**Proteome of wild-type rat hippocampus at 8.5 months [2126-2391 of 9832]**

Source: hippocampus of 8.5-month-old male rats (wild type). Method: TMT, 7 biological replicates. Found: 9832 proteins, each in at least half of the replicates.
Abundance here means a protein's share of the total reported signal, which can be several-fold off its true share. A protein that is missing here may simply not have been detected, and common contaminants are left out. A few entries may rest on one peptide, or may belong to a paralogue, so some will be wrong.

{"gene": "Cetn2", "accession": "G3V9W0", "share (%)": 0.011}
{"gene": "Crtac1", "accession": "F1LQP7", "share (%)": 0.011}
{"gene": "Raly", "accession": "Q5PQR0", "share (%)": 0.011}
{"gene": "Pip4k2c", "accession": "G3V9W5", "share (%)": 0.011}
{"gene": "Psmd9", "accession": "G3V9P0", "share (%)": 0.011}
{"gene": "Pgls", "accession": "G3V8D5", "share (%)": 0.011}
{"gene": "Ildr2", "accession": "D3ZGJ1", "share (%)": 0.011}
{"gene": "Irgq", "accession": "A0A0G2K1U9", "share (%)": 0.011}
{"gene": "Coro2a", "accession": "A0A0G2QC56", "share (%)": 0.011}
{"gene": "Gucy1a2", "accession": "Q9WVI4", "share (%)": 0.011}
{"gene": "Ptpre", "accession": "B2GV87", "share (%)": 0.011}
{"gene": "Rmdn3", "accession": "Q66H15", "share (%)": 0.011}
{"gene": "Impdh2", "accession": "E9PU28", "share (%)": 0.011}
{"gene": "Ksr2", "accession": "M0RBD3", "share (%)": 0.011}
{"gene": "Map2k2", "accession": "P36506", "share (%)": 0.011}
{"gene": "Ppm1a", "accession": "A0A0H2UHE5", "share (%)": 0.011}
{"gene": "Rpl36a", "accession": "P83883", "share (%)": 0.011}
{"gene": "Igf2r", "accession": "G3V824", "share (%)": 0.011}
{"gene": "Atp5mg", "accession": "Q6PDU7", "share (%)": 0.011}
{"gene": "Strip1", "accession": "G3V8E2", "share (%)": 0.011}
{"gene": "Eif4a1", "accession": "Q6P3V8", "share (%)": 0.011}
{"gene": "Arhgap26", "accession": "A0A0G2K5D5", "share (%)": 0.011}
{"gene": "Hectd3", "accession": "F1LVZ9", "share (%)": 0.011}
{"gene": "Ubr1", "accession": "D3ZQC6", "share (%)": 0.011}
{"gene": "Taok2", "accession": "F1LSD5", "share (%)": 0.011}
{"gene": "Pi4k2a", "accession": "Q99M64", "share (%)": 0.011}
{"gene": "Rpl19", "accession": "P84100", "share (%)": 0.011}
{"gene": "Nt5c3a", "accession": "B2GUX5", "share (%)": 0.011}
{"gene": "Ndel1", "accession": "Q78PB6", "share (%)": 0.011}
{"gene": "Vcan", "accession": "D3Z9N6", "share (%)": 0.011}
{"gene": "Rnf123", "accession": "F1LMI7", "share (%)": 0.011}
{"gene": "Armc1", "accession": "B0BN83", "share (%)": 0.011}
{"gene": "Fbxo6", "accession": "Q923V4", "share (%)": 0.011}
{"gene": "Cracd", "accession": "D4A5F4", "share (%)": 0.011}
{"gene": "Naxd", "accession": "D3ZLK9", "share (%)": 0.011}
{"gene": "Cstb", "accession": "P01041", "share (%)": 0.011}
{"gene": "Tdrkh", "accession": "G3V8T7", "share (%)": 0.011}
{"gene": "Mpst", "accession": "P97532", "share (%)": 0.011}
{"gene": "Pbdc1", "accession": "G3V6C3", "share (%)": 0.011}
{"gene": "Tsc2", "accession": "D3ZLW4", "share (%)": 0.011}
{"gene": "Apeh", "accession": "P13676", "share (%)": 0.011}
{"gene": "Psmd7", "accession": "D4AEH3", "share (%)": 0.011}
{"gene": "Gcdh", "accession": "D3ZT90", "share (%)": 0.011}
{"gene": "Aimp2", "accession": "Q32PX2", "share (%)": 0.011}
{"gene": "Apba1", "accession": "F1LR60", "share (%)": 0.011}
{"gene": "Supt16h", "accession": "D4A4J0", "share (%)": 0.011}
{"gene": "Dnaja3", "accession": "A0A0G2K5E4", "share (%)": 0.011}
{"gene": "Cisd3", "accession": "A0A0G2JW34", "share (%)": 0.011}
{"gene": "Mvp", "accession": "A0A140TAE0", "share (%)": 0.011}
{"gene": "Ttll12", "accession": "D4A1Q9", "share (%)": 0.011}
{"gene": "Phkb", "accession": "Q5RKH5", "share (%)": 0.011}
{"gene": "Ppp2r5a", "accession": "D3ZDI7", "share (%)": 0.011}
{"gene": "Sh3pxd2a", "accession": "D3ZMW5", "share (%)": 0.011}
{"gene": "Rasal2", "accession": "A0A0G2JTA7", "share (%)": 0.011}
{"gene": "Rida", "accession": "P52759", "share (%)": 0.011}
{"gene": "Trappc6b", "accession": "D3ZES2", "share (%)": 0.011}
{"gene": "Atg3", "accession": "Q6AZ50", "share (%)": 0.011}
{"gene": "Efr3a", "accession": "D4ADS9", "share (%)": 0.011}
{"gene": "Chid1", "accession": "A0JPQ9", "share (%)": 0.011}
{"gene": "Abhd6", "accession": "Q5XI64", "share (%)": 0.011}
{"gene": "Hint3", "accession": "F1M9G8", "share (%)": 0.011}
{"gene": "Acsl4", "accession": "O35547", "share (%)": 0.011}
{"gene": "Kiaa1549", "accession": "D3Z9D0", "share (%)": 0.011}
{"gene": "Cd82", "accession": "Q6IN14", "share (%)": 0.011}
{"gene": "Psme3", "accession": "Q5FVM2", "share (%)": 0.011}
{"gene": "Elob", "accession": "P62870", "share (%)": 0.011}
{"gene": "Ociad1", "accession": "Q5XIG4", "share (%)": 0.011}
{"gene": "Gpx1", "accession": "P04041", "share (%)": 0.011}
{"gene": "Spta1", "accession": "D4A678", "share (%)": 0.011}
{"gene": "Vps28", "accession": "B5DEN9", "share (%)": 0.011}
{"gene": "Fam49a", "accession": "B0BN65", "share (%)": 0.011}
{"gene": "Sbds", "accession": "Q5RK30", "share (%)": 0.011}
{"gene": "Nfs1", "accession": "Q3MHT2", "share (%)": 0.011}
{"gene": "Usp8", "accession": "D3ZN39", "share (%)": 0.011}
{"gene": "Snrpd2", "accession": "B5DES0", "share (%)": 0.011}
{"gene": "Sf3a3", "accession": "Q4KLI7", "share (%)": 0.011}
{"gene": "Lims1", "accession": "C0KUC5", "share (%)": 0.011}
{"gene": "Adam10", "accession": "Q10743", "share (%)": 0.011}
{"gene": "Spon1", "accession": "Q3B7D6", "share (%)": 0.011}
{"gene": "Vcam1", "accession": "P29534", "share (%)": 0.011}
{"gene": "Cpq", "accession": "Q6IRK9", "share (%)": 0.011}
{"gene": "Sugp2", "accession": "D3ZJH2", "share (%)": 0.011}
{"gene": "Eif3l", "accession": "G3V7G9", "share (%)": 0.011}
{"gene": "Crtc1", "accession": "Q157S1", "share (%)": 0.011}
{"gene": "Cdc5l", "accession": "O08837", "share (%)": 0.011}
{"gene": "Psmb3", "accession": "P40112", "share (%)": 0.011}
{"gene": "Kif21b", "accession": "F1M5N7", "share (%)": 0.011}
{"gene": "Sh3bgrl2", "accession": "D4ADA8", "share (%)": 0.011}
{"gene": "Ptn", "accession": "P63090", "share (%)": 0.011}
{"gene": "Kiaa1671", "accession": "A0A0G2JZ88", "share (%)": 0.011}
{"gene": "Mms19", "accession": "M0R6T4", "share (%)": 0.011}
{"gene": "Pfdn2", "accession": "B0BN18", "share (%)": 0.011}
{"gene": "Traf3", "accession": "D3Z9G0", "share (%)": 0.011}
{"gene": "Eif5a", "accession": "Q3T1J1", "share (%)": 0.011}
{"gene": "Ddhd1", "accession": "Q3ZAU5", "share (%)": 0.011}
{"gene": "Smap2", "accession": "B1WBX6", "share (%)": 0.011}
{"gene": "Wdr26", "accession": "F1LTR1", "share (%)": 0.011}
{"gene": "Stim1", "accession": "A0A0G2K5C8", "share (%)": 0.011}
{"gene": "Csad", "accession": "Q64611", "share (%)": 0.011}
{"gene": "Celf1", "accession": "Q4QQT3", "share (%)": 0.011}
{"gene": "Pdcd5", "accession": "D4ADF5", "share (%)": 0.011}
{"gene": "Srsf6", "accession": "G3V6S8", "share (%)": 0.011}
{"gene": "C19h1orf198", "accession": "D3ZY47", "share (%)": 0.011}
{"gene": "Kank4", "accession": "D4A6X3", "share (%)": 0.011}
{"gene": "Vgf", "accession": "P20156", "share (%)": 0.011}
{"gene": "Trappc14", "accession": "A0A0G2KAX2", "share (%)": 0.011}
{"gene": "Rabgef1", "accession": "G3V631", "share (%)": 0.011}
{"gene": "Scamp3", "accession": "E9PTW1", "share (%)": 0.011}
{"gene": "Dgka", "accession": "P51556", "share (%)": 0.011}
{"gene": "Ass1", "accession": "P09034", "share (%)": 0.011}
{"gene": "Eif1ax", "accession": "B5DF60", "share (%)": 0.011}
{"gene": "Pick1", "accession": "Q6GQQ2", "share (%)": 0.011}
{"gene": "Cald1", "accession": "Q62736", "share (%)": 0.011}
{"gene": "Mcts1", "accession": "Q4G009", "share (%)": 0.011}
{"gene": "Arl6ip5", "accession": "A0A0H2UHF6", "share (%)": 0.011}
{"gene": "Pfdn1", "accession": "D3ZX38", "share (%)": 0.011}
{"gene": "Dip2a", "accession": "F1LZ43", "share (%)": 0.011}
{"gene": "Mug1", "accession": "Q03626", "share (%)": 0.011}
{"gene": "Plekha5", "accession": "E9PTG5", "share (%)": 0.011}
{"gene": "Ufl1", "accession": "B2GV24", "share (%)": 0.011}
{"gene": "Cdv3", "accession": "Q5XIM5", "share (%)": 0.01}
{"gene": "Map4k3", "accession": "R9PXT4", "share (%)": 0.01}
{"gene": "Tmcc2", "accession": "D3ZE26", "share (%)": 0.01}
{"gene": "Stx7", "accession": "O70257", "share (%)": 0.01}
{"gene": "Armc6", "accession": "B2RYL4", "share (%)": 0.01}
{"gene": "Ube2v2", "accession": "A0A0G2JU07", "share (%)": 0.01}
{"gene": "Pex19", "accession": "A0A0G2JY69", "share (%)": 0.01}
{"gene": "Cdh10", "accession": "F1LR98", "share (%)": 0.01}
{"gene": "Nit2", "accession": "Q497B0", "share (%)": 0.01}
{"gene": "Ophn1", "accession": "P0CAX5", "share (%)": 0.01}
{"gene": "Nrip3", "accession": "D4A2K5", "share (%)": 0.01}
{"gene": "Psmd5", "accession": "G3V8G2", "share (%)": 0.01}
{"gene": "Timm9", "accession": "Q9WV97", "share (%)": 0.01}
{"gene": "Krt18", "accession": "Q5BJY9", "share (%)": 0.01}
{"gene": "Ubxn1", "accession": "Q499N6", "share (%)": 0.01}
{"gene": "Jpt1", "accession": "Q6AXU6", "share (%)": 0.01}
{"gene": "Srsf4", "accession": "G3V798", "share (%)": 0.01}
{"gene": "Cox7a2l", "accession": "D3ZYX8", "share (%)": 0.01}
{"gene": "Gng12", "accession": "G3V6P8", "share (%)": 0.01}
{"gene": "Efl1", "accession": "D3ZXJ5", "share (%)": 0.01}
{"gene": "Timm8a", "accession": "Q9WVA1", "share (%)": 0.01}
{"gene": "Map9", "accession": "D3ZAG3", "share (%)": 0.01}
{"gene": "Phpt1", "accession": "D3ZP47", "share (%)": 0.01}
{"gene": "Metap1", "accession": "D3ZE72", "share (%)": 0.01}
{"gene": "Micu3", "accession": "A0A8I6A2H6", "share (%)": 0.01}
{"gene": "Pnma8b", "accession": "D3ZQN3", "share (%)": 0.01}
{"gene": "Spryd4", "accession": "Q4FZT8", "share (%)": 0.01}
{"gene": "Ndrg3", "accession": "Q6AYR2", "share (%)": 0.01}
{"gene": "Atl2", "accession": "F1LQ09", "share (%)": 0.01}
{"gene": "Nrxn2", "accession": "Q63374", "share (%)": 0.01}
{"gene": "Tcea1", "accession": "Q4KLL0", "share (%)": 0.01}
{"gene": "Mybbp1a", "accession": "O35821", "share (%)": 0.01}
{"gene": "Shisa7", "accession": "D3ZPJ0", "share (%)": 0.01}
{"gene": "Usp4", "accession": "B2GUZ1", "share (%)": 0.01}
{"gene": "D2hgdh", "accession": "P84850", "share (%)": 0.01}
{"gene": "Mlec", "accession": "A0A0G2K121", "share (%)": 0.01}
{"gene": "Rraga", "accession": "Q63486", "share (%)": 0.01}
{"gene": "Katnal1", "accession": "Q5XIK7", "share (%)": 0.01}
{"gene": "Arhgef6", "accession": "D3ZWQ8", "share (%)": 0.01}
{"gene": "Dpp8", "accession": "D3ZHQ1", "share (%)": 0.01}
{"gene": "Clint1", "accession": "Q6DGF2", "share (%)": 0.01}
{"gene": "Synpr", "accession": "P22831", "share (%)": 0.01}
{"gene": "Ank2", "accession": "A0A0G2JZ56", "share (%)": 0.01}
{"gene": "Epha7", "accession": "P54759", "share (%)": 0.01}
{"gene": "Bola2", "accession": "D4A9P7", "share (%)": 0.01}
{"gene": "Sh3glb1", "accession": "Q6AYE2", "share (%)": 0.01}
{"gene": "Kcnj10", "accession": "P49655", "share (%)": 0.01}
{"gene": "Ppp1r12b", "accession": "D3ZIC4", "share (%)": 0.01}
{"gene": "Cpne1", "accession": "D4A1R8", "share (%)": 0.01}
{"gene": "Gprasp1", "accession": "M0R9R0", "share (%)": 0.01}
{"gene": "Stt3b", "accession": "B2RYD7", "share (%)": 0.01}
{"gene": "Tdrd7", "accession": "Q9R1R4", "share (%)": 0.01}
{"gene": "Acbd6", "accession": "Q5RJK8", "share (%)": 0.01}
{"gene": "Chkb", "accession": "O54783", "share (%)": 0.01}
{"gene": "Sorcs2", "accession": "D3ZW09", "share (%)": 0.01}
{"gene": "Gng7", "accession": "P43425", "share (%)": 0.01}
{"gene": "Kyat3", "accession": "Q58FK9", "share (%)": 0.01}
{"gene": "Ralgapb", "accession": "A0A0G2K0K8", "share (%)": 0.01}
{"gene": "Exoc6", "accession": "F1M0F4", "share (%)": 0.01}
{"gene": "Rps21", "accession": "A0A0G2JXC3", "share (%)": 0.01}
{"gene": "Tp53bp1", "accession": "F1M842", "share (%)": 0.01}
{"gene": "Snx3", "accession": "Q5U211", "share (%)": 0.01}
{"gene": "Aplp1", "accession": "F1LRS5", "share (%)": 0.01}
{"gene": "Mtfr1l", "accession": "Q5XII9", "share (%)": 0.01}
{"gene": "Osbpl2", "accession": "Q5BK47", "share (%)": 0.01}
{"gene": "Dag1", "accession": "F1M8K0", "share (%)": 0.01}
{"gene": "Lmbrd2", "accession": "D3ZUP8", "share (%)": 0.01}
{"gene": "Sytl5", "accession": "G3V6F7", "share (%)": 0.01}
{"gene": "Eps8", "accession": "F1M3L7", "share (%)": 0.01}
{"gene": "Ddx42", "accession": "D4A031", "share (%)": 0.01}
{"gene": "Trappc4", "accession": "A0A0G2JSL2", "share (%)": 0.01}
{"gene": "Akt1", "accession": "P47196", "share (%)": 0.01}
{"gene": "Wipi2", "accession": "Q6AY57", "share (%)": 0.01}
{"gene": "Gjc3", "accession": "F1LPT0", "share (%)": 0.01}
{"gene": "Ptprg", "accession": "F1LP13", "share (%)": 0.01}
{"gene": "Tbc1d8b", "accession": "A0A0G2K9M5", "share (%)": 0.01}
{"gene": "Usp11", "accession": "Q5D006", "share (%)": 0.01}
{"gene": "Rab33a", "accession": "D3ZCU8", "share (%)": 0.01}
{"gene": "Tmed9", "accession": "Q5I0E7", "share (%)": 0.01}
{"gene": "Ufc1", "accession": "Q6BBI8", "share (%)": 0.01}
{"gene": "Zfp638", "accession": "D4A0U3", "share (%)": 0.01}
{"gene": "Ndufa3-ps3", "accession": "M0RB63", "share (%)": 0.01}
{"gene": "Dctn5", "accession": "G3V8C0", "share (%)": 0.01}
{"gene": "Slc12a6", "accession": "G3V6N7", "share (%)": 0.01}
{"gene": "Rps29", "accession": "P62275", "share (%)": 0.01}
{"gene": "Hid1", "accession": "D4A0C3", "share (%)": 0.01}
{"gene": "Syt17", "accession": "A0A0G2K9H6", "share (%)": 0.01}
{"gene": "Cd151", "accession": "Q9QZA6", "share (%)": 0.01}
{"gene": "Sestd1", "accession": "B5DFL9", "share (%)": 0.01}
{"gene": "Agfg1", "accession": "Q4KLH5", "share (%)": 0.01}
{"gene": "Lman2", "accession": "B0BNG3", "share (%)": 0.0099}
{"gene": "Katnb1", "accession": "Q4VFZ4", "share (%)": 0.0099}
{"gene": "Mff", "accession": "A0A0G2K2M2", "share (%)": 0.0099}
{"gene": "Nrn1", "accession": "O08957", "share (%)": 0.0099}
{"gene": "Scpep1", "accession": "Q920A6", "share (%)": 0.0099}
{"gene": "Nectin1", "accession": "F1LNP8", "share (%)": 0.0099}
{"gene": "Flad1", "accession": "D4A4P4", "share (%)": 0.0099}
{"gene": "Slc1a4", "accession": "Q76GL9", "share (%)": 0.0099}
{"gene": "Amer2", "accession": "A0A0G2JWK6", "share (%)": 0.0099}
{"gene": "Agt", "accession": "P01015", "share (%)": 0.0099}
{"gene": "Trappc12", "accession": "D3ZE49", "share (%)": 0.0099}
{"gene": "Usp10", "accession": "Q3KR59", "share (%)": 0.0099}
{"gene": "Trip12", "accession": "A0A0G2JU73", "share (%)": 0.0099}
{"gene": "Sirt5", "accession": "Q68FX9", "share (%)": 0.0099}
{"gene": "Rps15", "accession": "P62845", "share (%)": 0.0099}
{"gene": "Sars2", "accession": "D3ZM09", "share (%)": 0.0099}
{"gene": "Sez6l2", "accession": "D4A6P1", "share (%)": 0.0099}
{"gene": "Umps", "accession": "Q4QQS7", "share (%)": 0.0099}
{"gene": "Adpgk", "accession": "G3V784", "share (%)": 0.0098}
{"gene": "Hba", "accession": "A0A0G2JSV6", "share (%)": 0.0098}
{"gene": "Tmem9b", "accession": "F1LQ83", "share (%)": 0.0098}
{"gene": "Lztfl1", "accession": "Q562C6", "share (%)": 0.0098}
{"gene": "Htatsf1", "accession": "D4A997", "share (%)": 0.0098}
{"gene": "Ppp1r12c", "accession": "A0A0G2K4R1", "share (%)": 0.0098}
{"gene": "Pds5b", "accession": "D3ZU56", "share (%)": 0.0098}
{"gene": "Clpb", "accession": "Q6IRH7", "share (%)": 0.0098}
{"gene": "Lrrtm1", "accession": "D4A6D8", "share (%)": 0.0098}
{"gene": "Gpsm1", "accession": "Q9R080", "share (%)": 0.0098}
{"gene": "Lrrc40", "accession": "G3V7I7", "share (%)": 0.0098}
{"gene": "Plxna2", "accession": "D3ZWP6", "share (%)": 0.0098}
{"gene": "Herc4", "accession": "Q5PQN1", "share (%)": 0.0098}
{"gene": "Bcs1l", "accession": "Q5XIM0", "share (%)": 0.0098}
{"gene": "Nudt10", "accession": "D3ZYH3", "share (%)": 0.0098}
{"gene": "Ddx23", "accession": "G3V9M1", "share (%)": 0.0097}
{"gene": "Ptms", "accession": "P04550", "share (%)": 0.0097}
{"gene": "Sltm", "accession": "A0A0G2K904", "share (%)": 0.0097}
{"gene": "Acads", "accession": "P15651", "share (%)": 0.0097}
{"gene": "Spart", "accession": "E9PT90", "share (%)": 0.0097}
{"gene": "Cbl", "accession": "D3ZV15", "share (%)": 0.0097}
{"gene": "Vps8", "accession": "D4A5F7", "share (%)": 0.0097}
{"gene": "Nudt21", "accession": "Q4KM65", "share (%)": 0.0097}
{"gene": "Galm", "accession": "Q66HG4", "share (%)": 0.0097}
{"gene": "Atcay", "accession": "Q1M168", "share (%)": 0.0097}
{"gene": "Avl9", "accession": "D3ZVU6", "share (%)": 0.0097}
{"gene": "Pkn1", "accession": "Q63433", "share (%)": 0.0097}
{"gene": "Dcun1d1", "accession": "A0A0G2K8D6", "share (%)": 0.0097}
{"gene": "Scn1b", "accession": "A0A0G2JXY6", "share (%)": 0.0097}
{"gene": "Fam120c", "accession": "A0A1W2Q678", "share (%)": 0.0097}
{"gene": "Ndufb6", "accession": "D3ZZ21", "share (%)": 0.0097}
{"gene": "Ttbk1", "accession": "D3ZAU7", "share (%)": 0.0097}
{"gene": "Fam169a", "accession": "D3ZKX8", "share (%)": 0.0097}
{"gene": "Rbm39", "accession": "Q5BJP4", "share (%)": 0.0097}
{"gene": "Tom1", "accession": "Q5XI21", "share (%)": 0.0097}
{"gene": "Ca1", "accession": "B0BNN3", "share (%)": 0.0096}
{"gene": "Nmt2", "accession": "F1M110", "share (%)": 0.0096}
{"gene": "M6pr", "accession": "Q6AY20", "share (%)": 0.0096}